5567839 (Calreticulin) in Aedes aegypti

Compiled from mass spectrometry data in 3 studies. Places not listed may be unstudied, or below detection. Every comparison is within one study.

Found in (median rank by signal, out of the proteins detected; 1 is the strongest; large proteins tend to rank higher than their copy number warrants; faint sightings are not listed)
- larva; no. 86 of 860 (1 study)
- Aag-2 cells (Aedes aegypti with Chikungunya virus); no. 160 of 1300 (1 study)
- embryo (Aedes aegypti with Wolbachia pipientis); no. 150 of 1000 (1 study)
- Aag-2 cells; no. 190 of 1400 (1 study)
- testis (Aedes aegypti with Wolbachia pipientis); no. 260 of 2400 (1 study)
- adult female; no. 230 of 450 (1 study)